# purA (adenylosuccinate synthase), Haloferax volcanii [HVO_1132]

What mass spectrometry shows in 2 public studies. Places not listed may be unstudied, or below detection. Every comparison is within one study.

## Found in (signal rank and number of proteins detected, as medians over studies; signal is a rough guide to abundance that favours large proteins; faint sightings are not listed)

- cultured cells: no. 67 of 2200 (1 study)

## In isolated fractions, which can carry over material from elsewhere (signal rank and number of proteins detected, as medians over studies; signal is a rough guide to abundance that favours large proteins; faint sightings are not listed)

- cultured cells, soluble fraction: no. 87 of 2200 (1 study)
- cultured cells, membranes: no. 220 of 2200 (1 study)